**Homo sapiens Cytoplasmic dynein 1 light intermediate chain 2 (DYNC1LI2) (entries 1 to 246 of 987)**

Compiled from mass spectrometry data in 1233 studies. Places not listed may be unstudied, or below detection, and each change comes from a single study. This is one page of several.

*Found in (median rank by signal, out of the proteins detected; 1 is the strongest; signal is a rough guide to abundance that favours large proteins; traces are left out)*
- K029A cells [#110 of 6600 (1 study)]
- luminal progenitor cells [#370 of 5800 (1 study)]
- neurons [#460 of 5800 (1 study)]
- pluripotent stem cell-derived neurons [#400 of 4100 (1 study)]
- iPSC-derived neuronal cells [#570 of 7600 (1 study)]
- iPSC-derived astrocytes (Homo sapiens with JC polyomavirus) [#570 of 7600 (1 study)]
- iPSC-derived neural cells [#630 of 8300 (1 study)]
- SCaBER cells [#510 of 5400 (1 study)]
- COR-L24 cells [#650 of 8500 (1 study)]
- premotor cortex [#460 of 3700 (1 study)]
- cortical organoids [#530 of 4900 (4 studies, 400 to 740)]
- double-positive cells [#580 of 5800 (1 study)]
- temporal cortex [#530 of 4800 (2 studies, 480 to 580)]
- glioblastoma tumor [#430 of 3100 (1 study)]
- renal proximal tubular epithelial cells (Homo sapiens with BK polyomavirus) [#670 of 7500 (1 study)]
- midbrain organoids [#510 of 4400 (2 studies, 300 to 720)]
- renal proximal tubular epithelial cells [#700 of 7500 (1 study)]
- tumor [#660 of 6200 (1 study)]
- iPSC-derived midbrain dopaminergic neurons [#690 of 6800 (2 studies, 340 to 1000)]
- AC16 cells (Homo sapiens with Severe acute respiratory syndrome coronavirus 2) [#550 of 4400 (1 study)]
- induced neurons [#640 of 5900 (5 studies, 540 to 700)]
- cerebral cortex [#630 of 5500 (5 studies, 570 to 1600)]
- LGG275 astrocytoma cells [#620 of 5300 (1 study)]
- OECM-1 cells [#710 of 6700 (1 study)]
- NB1 cells [#790 of 8300 (2 studies, 470 to 1100)]
- differentiated neurons [#490 of 3200 (1 study)]
- Tig120 fibroblasts [#510 of 3500 (1 study)]
- placenta barrier model [#740 of 7000 (1 study)]
- iPSC-derived astrocytes [#750 of 6800 (4 studies, 500 to 2500)]
- valve interstitial cells [#790 of 7600 (1 study)]
- Flp-In 293 cells [#800 of 7700 (1 study)]
- paraganglioma [#540 of 3500 (1 study)]
- SK-OV-3 cells [#580 of 3900 (5 studies, 540 to 1200)]
- HFFF-TERT fibroblasts (Homo sapiens with Human betaherpesvirus 5) [#780 of 7000 (2 studies, 570 to 980)]
- urothelial cells (Homo sapiens with BK polyomavirus) [#810 of 7500 (1 study)]
- NCI-H2030 cells [#700 of 5600 (2 studies, 690 to 710)]
- hippocampal graft (Homo sapiens with Mus musculus) [#820 of 7600 (1 study)]
- cultured breast cell line [#790 of 6900 (1 study)]
- endothelial cells [#620 of 4300 (1 study)]
- MAST109 cells [#890 of 8700 (1 study)]
- urothelial cells [#830 of 7500 (1 study)]
- lung microvascular endothelial cells [#650 of 4600 (1 study)]
- iPSC-derived cortical neurons [#720 of 5500 (2 studies, 610 to 830)]
- BxPC-3 cells [#560 of 3300 (3 studies, 550 to 1400)]
- bronchial epithelial cells (Homo sapiens with Severe acute respiratory syndrome-related coronavirus) [#730 of 5400 (1 study)]
- intestinal epithelial cell monolayers [#740 of 5500 (1 study)]
- hippocampus [#640 of 4100 (4 studies, 620 to 1100)]
- internal thoracic artery endothelial cells [#560 of 3000 (1 study)]
- MRC-5 cells (Homo sapiens with Simian adenovirus Y25 with Severe acute respiratory syndrome coronavirus 2) [#780 of 5900 (1 study)]
- HFFF-TERT fibroblasts (Homo sapiens with human cytomegalovirus) [#770 of 5800 (1 study)]
- Flp-In T-REx 293 cells [#940 of 8300 (1 study)]
- coronary artery endothelial cells [#640 of 3900 (4 studies, 400 to 1200)]
- telencephalic organoids [#790 of 5900 (1 study)]
- myoblasts (Homo sapiens with Zika virus) [#590 of 3300 (1 study)]
- fibroblasts (Homo sapiens with human cytomegalovirus) [#840 of 6600 (1 study)]
- SW1990 cells [#860 of 7000 (1 study)]
- iPSC-derived neurons [#850 of 6800 (6 studies, 560 to 2300)]
- LNCaP AI cells [#850 of 6700 (1 study)]
- mammary epithelial and breast cancer cell lines [#680 of 4300 (1 study)]
- bronchial epithelial cells (Homo sapiens with Severe acute respiratory syndrome coronavirus 2) [#770 of 5400 (1 study)]
- DU145 cells [#830 of 6200 (2 studies, 460 to 1200)]
- brain [#720 of 4700 (5 studies, 660 to 890)]
- cardiac endothelial cells [#970 of 8400 (1 study)]
- pancreatic cancer cells [#840 of 6300 (3 studies, 520 to 2100)]
- sensorimotor cortex [#610 of 3200 (1 study)]
- blood outgrowth endothelial cells [#980 of 8300 (1 study)]
- mitral valve [#590 of 3000 (1 study)]
- cervical squamous cell carcinoma cells [#860 of 6300 (1 study)]
- OVCAR-8 cells [#840 of 6000 (3 studies, 630 to 1700)]
- Mast97 cells [#1000 of 8700 (1 study)]
- 1321N1 cells [#1100 of 11000 (1 study)]
- dentate gyrus [#780 of 4900 (1 study)]
- AC16 cells [#900 of 6500 (2 studies, 700 to 1100)]
- middle temporal gyrus [#640 of 3200 (1 study)]
- kidney tubular epithelial cells [#1100 of 9200 (1 study)]
- lentoid bodies [#1000 of 8700 (1 study)]
- iPSC-derived cardioids [#760 of 4600 (1 study)]
- H1299 cells [#960 of 7300 (3 studies, 910 to 1100)]
- brainstem [#720 of 4000 (1 study)]
- lung endothelial cells [#1000 of 8500 (1 study)]
- mesenchymal stem cells [#780 of 4800 (4 studies, 690 to 1200)]
- KCNR cells [#1100 of 8700 (1 study)]
- neuroepithelial stem cells [#650 of 3200 (1 study)]
- dorsolateral prefrontal cortex [#610 of 2800 (1 study)]
- olfactory bulb [#630 of 3000 (2 studies, 520 to 740)]
- iPSC-derived dopaminergic neurons [#1100 of 8800 (1 study)]
- NCI-H1568 cells [#970 of 7200 (1 study)]
- neural stem cells [#1100 of 8400 (2 studies, 900 to 1200)]
- DKFZ-BT40 cells [#880 of 5600 (1 study)]
- SaOS-2 cells [#860 of 5400 (2 studies, 600 to 1100)]
- U-87 MG cells [#1000 of 7400 (3 studies, 690 to 1900)]
- bronchial epithelial cells [#720 of 3700 (3 studies, 410 to 1300)]
- bone marrow mesenchymal stromal cells [#820 of 4800 (2 studies, 760 to 880)]
- meibomian gland carcinoma cells [#730 of 3800 (1 study)]
- hTERT RPE-1 cells [#1000 of 7100 (3 studies, 940 to 1100)]
- temporal lobe [#730 of 3800 (1 study)]
- organotypic epidermis [#980 of 6700 (1 study)]
- kidney endothelial cells [#1100 of 8500 (1 study)]
- LX-2 cells [#1000 of 7300 (2 studies, 860 to 1200)]
- endothelial colony forming cells [#1100 of 8300 (1 study)]
- liver endothelial cells [#1100 of 8400 (1 study)]
- NIH:OVCAR-3 cells [#840 of 4900 (1 study)]
- hepatic stellate cells [#960 of 6400 (1 study)]
- HaCaT cells (Homo sapiens with Human alphaherpesvirus 1) [#920 of 5800 (1 study)]
- BT-20 cells [#940 of 6000 (2 studies, 910 to 970)]
- adipocytes [#740 of 3700 (2 studies, 610 to 870)]
- dental pulp stem cells [#800 of 4400 (1 study)]
- MEL202 R625G-DEG cells [#1100 of 7900 (1 study)]
- NCI-H292 cells [#940 of 6000 (1 study)]
- pleura [#910 of 5500 (1 study)]
- OVCAR-3 cells [#1000 of 7300 (3 studies, 800 to 2800)]
- DKFZ-BT66 cells [#930 of 5700 (1 study)]
- trophoblast stem cells [#890 of 5200 (2 studies, 640 to 1100)]
- A549 cells (Homo sapiens with Simian adenovirus Y25 with Severe acute respiratory syndrome coronavirus 2) [#990 of 6400 (1 study)]
- naive pluripotent stem cells [#810 of 4300 (1 study)]
- fibroblasts (Homo sapiens with Murine respirovirus) [#1100 of 7300 (1 study)]
- urothelial tumoroids [#770 of 3800 (1 study)]
- coronary artery smooth muscle cells [#760 of 3600 (2 studies, 680 to 840)]
- hESC-derived organoids [#1100 of 7200 (1 study)]
- MRC-5 cells [#750 of 3500 (3 studies, 740 to 790)]
- frontal cortex [#750 of 3500 (6 studies, 410 to 1500)]
- TT cells [#1100 of 8100 (1 study)]
- MNT-1 cells [#980 of 5800 (2 studies, 550 to 1400)]
- ovarian clear cell carcinoma cells [#1000 of 6100 (1 study)]
- iPSC-derived retinal pigment epithelium [#1100 of 7600 (1 study)]
- AGS cells [#940 of 5300 (3 studies, 920 to 1000)]
- dermal fibroblasts [#940 of 5300 (10 studies, middle half 700 to 1100)]
- cerebral organoids [#980 of 5700 (8 studies, middle half 730 to 1300)]
- HFFF2 cells [#1100 of 6700 (1 study)]
- myoblasts [#670 of 2700 (2 studies, 640 to 700)]
- fibroblasts [#1100 of 6800 (5 studies, 700 to 1600)]
- white matter [#580 of 2000 (6 studies, 340 to 1300)]
- iPSC-derived myoblasts [#990 of 5700 (1 study)]
- liver sinusoidal endothelial cells [#1100 of 6800 (1 study)]
- KURAMOCHI cells [#940 of 5100 (1 study)]
- frontal lobe [#720 of 3000 (1 study)]
- embryoid bodies [#1100 of 7200 (1 study)]
- HUVEC [#1000 of 6000 (7 studies, 390 to 1400)]
- brain endothelial cells [#1200 of 8500 (1 study)]
- substantia nigra [#940 of 4800 (3 studies, 700 to 1100)]
- pancreatic duct-like organoids [#970 of 5200 (2 studies, 910 to 1000)]
- CA1 region of hippocampus [#990 of 5300 (1 study)]
- occipital cortex [#840 of 3800 (1 study)]
- osteoblasts [#1100 of 7100 (1 study)]
- pancreatic β-like cell spheroids [#670 of 2400 (1 study)]
- SK-MEL-147 cells [#1200 of 8000 (1 study)]
- 1BR3-hTERT cells [#1200 of 7400 (1 study)]
- LM3 cells [#1000 of 5300 (1 study)]
- EGI-1 cells [#1100 of 5800 (1 study)]
- differentiated neural progenitor cells [#1100 of 5900 (1 study)]
- stem cell-derived islets [#960 of 4700 (1 study)]
- skin fibroblasts [#900 of 4100 (9 studies, middle half 850 to 1300)]
- HFE145 cells [#690 of 2400 (1 study)]
- low-grade serous ovarian carcinoma cell lines [#1000 of 5500 (1 study)]
- Ewing sarcoma cells [#1200 of 7300 (1 study)]
- Calu-3 cells (Homo sapiens with Severe acute respiratory syndrome coronavirus 2) [#1200 of 7400 (4 studies, 950 to 1300)]
- aortic endothelial cells [#1100 of 6100 (2 studies, 1000 to 1200)]
- glioblastoma cells [#860 of 3600 (7 studies, 600 to 1900)]
- neural progenitor cells [#1200 of 6500 (4 studies, 890 to 1600)]
- TIG-3 cells [#1200 of 6700 (1 study)]
- SH-SY5Y cells [#1200 of 7100 (15 studies, middle half 1000 to 1500)]
- urothelial tumor cells [#880 of 3700 (1 study)]
- pancreatic cancer cell lines [#860 of 3500 (1 study)]
- cholangiocytes [#1300 of 7500 (1 study)]
- intestinal organoid monolayers (Homo sapiens with microbial community) [#1200 of 6300 (1 study)]
- IGROV1 cells [#1000 of 5200 (1 study)]
- T24 cells [#960 of 4400 (4 studies, 630 to 1800)]
- high-grade glioma [#860 of 3500 (2 studies, 820 to 890)]
- colon submucosa/wall [#800 of 3000 (1 study)]
- KM12 cells [#1100 of 5500 (2 studies, 810 to 1400)]
- umbilical vein endothelial cells [#940 of 4100 (6 studies, 600 to 1700)]
- skeletal muscle myotubes [#860 of 3400 (2 studies, 430 to 1300)]
- foreskin fibroblasts [#810 of 3000 (3 studies, 680 to 1200)]
- LPS141 cells [#1200 of 6600 (1 study)]
- SGBS preadipocytes [#760 of 2600 (1 study)]
- HCCLM3 cells [#1100 of 5800 (1 study)]
- LS1034 cells [#1300 of 7900 (1 study)]
- bone marrow stromal cells [#790 of 2800 (2 studies, 530 to 1100)]
- VL-17A cells [#1200 of 6100 (1 study)]
- amygdala [#620 of 1700 (1 study)]
- patient-derived glioblastoma cells [#960 of 4100 (1 study)]
- SW1710 cells [#750 of 2500 (1 study)]
- HFF-1 cells (Homo sapiens with Monkeypox virus) [#830 of 3000 (1 study)]
- myotubes [#760 of 2500 (3 studies, 690 to 1500)]
- HFFF2 cells (Homo sapiens with Human betaherpesvirus 5) [#1200 of 6800 (1 study)]
- dermal lymphatic endothelial cells [#1000 of 4600 (1 study)]
- parietal cortex [#920 of 3700 (1 study)]
- colorectal cancer organoids [#1200 of 6200 (3 studies, 1000 to 1400)]
- trophectoderm-like cells [#1400 of 8600 (1 study)]
- glioma stem cells [#1300 of 7000 (3 studies, 520 to 2300)]
- gingival fibroblasts (Homo sapiens with Human alphaherpesvirus 1) [#1100 of 5200 (1 study)]
- medulloblastoma [#1400 of 7700 (2 studies, 790 to 1900)]
- aortic valve [#950 of 3800 (1 study)]
- UPMM2 cells [#840 of 3000 (1 study)]
- GAMG cells [#1300 of 7000 (2 studies)]
- A549-ACE2 cells (Homo sapiens with Severe acute respiratory syndrome-related coronavirus) [#1200 of 5700 (1 study)]
- KGN cells [#990 of 4100 (3 studies, 910 to 1100)]
- pancreatic tumor [#1100 of 5100 (4 studies, 990 to 1300)]
- RCC4 cells [#1200 of 6300 (1 study)]
- enteroids [#1200 of 6300 (1 study)]
- brain organoids (Homo sapiens with Oropouche virus) [#1100 of 5200 (1 study)]
- lung adenocarcinoma cells [#1300 of 7100 (2 studies, 1200 to 1500)]
- osteosarcoma cells [#1300 of 7100 (1 study)]
- A673 cells [#1200 of 5900 (2 studies, 1000 to 1400)]
- HFFF-TERT fibroblasts [#1300 of 6900 (2 studies, 1100 to 1500)]
- liver metastasis [#1300 of 7000 (1 study)]
- SU.86.86 cells [#1400 of 7900 (1 study)]
- colon goblet cells [#1300 of 6800 (1 study)]
- EA.hy926 cells [#1400 of 7900 (2 studies, 1000 to 1800)]
- pancreatic islets [#1100 of 4700 (3 studies, 960 to 1800)]
- A549 cells [#1200 of 6200 (31 studies, middle half 1100 to 1500)]
- subcutaneous adipose tissue [#990 of 3900 (3 studies, 830 to 1100)]
- synovial fibroblasts [#1000 of 4100 (2 studies, 940 to 1100)]
- lung tumor [#1100 of 4700 (5 studies, 850 to 2200)]
- BJ-5ta cells [#1300 of 6400 (1 study)]
- Caco-2 cells (Homo sapiens with Severe acute respiratory syndrome coronavirus 2) [#1100 of 5100 (4 studies, 840 to 1900)]
- SK-MEL-2 cells [#1300 of 6600 (1 study)]
- astrocytes [#1000 of 4000 (3 studies, 1000 to 1300)]
- WI-38 cells [#810 of 2500 (1 study)]
- PNT1A cells [#1200 of 5300 (1 study)]
- SK-MEL-28 cells [#1400 of 7000 (2 studies, 690 to 2000)]
- ARPE-19 cells [#1300 of 6600 (2 studies, 1100 to 1500)]
- MCF7 and T47D cells [#1400 of 7400 (1 study)]
- pancreatic stellate cells [#1100 of 4200 (1 study)]
- colon mucosa [#1000 of 3700 (4 studies, 940 to 1400)]
- MIA PaCa-2 cells [#1200 of 5200 (12 studies, middle half 1000 to 1300)]
- BLM cells [#1400 of 7700 (1 study)]
- iPSC-derived neural stem cells (Homo sapiens with Zika virus) [#630 of 1500 (1 study)]
- C-28/I2 cells [#1000 of 3800 (1 study)]
- HaCaT cells [#1200 of 5800 (5 studies, 910 to 1400)]
- colon cancer cells [#1300 of 6100 (1 study)]
- dermal microvascular endothelial cells [#1300 of 6700 (2 studies, 1200 to 1500)]
- synovial membrane [#1400 of 7000 (1 study)]
- bone marrow mesenchymal stem cells [#1000 of 4000 (3 studies, 790 to 2800)]
- glomeruli [#1000 of 3800 (2 studies, 830 to 1200)]
- SK-N-SH cells (Homo sapiens with Severe acute respiratory syndrome coronavirus 2) [#1100 of 4600 (1 study)]
- ReN-derived astrocytes [#790 of 2300 (1 study)]
- SK-MEL-239 cells [#1100 of 4700 (1 study)]
- H4 cells [#1200 of 5100 (1 study)]
- BT-474 cells [#1300 of 5800 (4 studies, 640 to 1700)]
- bladder cancer cell lines [#1200 of 4900 (1 study)]
- A-498 cells [#1200 of 5300 (2 studies, 820 to 1600)]
- motor cortex [#910 of 3000 (1 study)]
- MD55A3 cells [#1400 of 7700 (1 study)]
- aortic smooth muscle cells [#1200 of 5300 (1 study)]
- SNU-C5 cells [#1500 of 8000 (1 study)]